Nr1d1 – Nuclear receptor subfamily 1 group D member 1, Mus musculus

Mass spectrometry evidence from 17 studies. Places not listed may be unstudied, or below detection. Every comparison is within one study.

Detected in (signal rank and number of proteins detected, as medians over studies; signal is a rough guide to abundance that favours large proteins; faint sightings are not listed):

  astrocytes; rank 3400 of 6200 (1 study)
  liver; rank 4000 of 7400 (2 studies, 1100 to 6900)
  retina; rank 4000 of 7300 (1 study)
  thoracic aorta; rank 4900 of 7900 (1 study)
  small intestine; rank 4600 of 6900 (1 study)
  kidney glomerulus; rank 5600 of 8800 (1 study)
  hippocampus; rank 5800 of 8400 (1 study)
  glomeruli; rank 6400 of 9700 (1 study)

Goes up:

  6-AN/Cys@ZIF-8 (24 h) vs untreated [mouse Hepa1-6 hepatoma cells]: 1.7-fold (n=4)
  NPLC0393 vs no NPLC0393, both with CCl4 [liver of male C57BL/6 mice]: 2.6-fold (n=3)
  450 mOsm/l medium vs 350 mOsm/l control, both at 37 °C [quiescent primary lung fibroblasts from mice, grown to confluence in culture]: 1.4-fold (n=2)

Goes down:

  DSS colitis day 10 vs healthy [decellularized extracellular matrix of colon from mice]: 7-fold (n=5)
  DSS colitis day 38 vs healthy [decellularized extracellular matrix of colon from mice]: 2.9-fold (n=5)
  wild-type C. rodentium-attached cells (6 dpi) vs uninfected [EpCAM+ colonic epithelial cells sorted from distal colon of C57BL/6 mice]: 2.5-fold (n=3)
  CRM12 C. rodentium-attached cells (6 dpi) vs uninfected [EpCAM+ colonic epithelial cells sorted from distal colon of C57BL/6 mice]: 1.9-fold (n=3)
  Lrrc58 siRNA B vs scramble siRNA [primary hepatocytes isolated from mouse liver, cultured]: 1.4-fold (n=5)
  32 °C vs 37 °C, both in 350 mOsm/l medium [quiescent primary lung fibroblasts from mice, grown to confluence in culture]: 1.6-fold (n=2)

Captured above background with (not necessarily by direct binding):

  PROX1 pull-down vs control IgG [anti-PROX1 and control IgG chromatin pull-downs from crosslinked nuclear extracts of liver of adult C57BL/6N mice]: quantified only in PROX1 (n=4)

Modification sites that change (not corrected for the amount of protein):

  S323 phosphorylation (Q3UV55): HBSS starvation (1 h) vs fed DMEM, in ULK1-re-expressing cells [ULK1/ULK2 double knockout mouse embryonic fibroblasts]: 2.6-fold lower (n=5)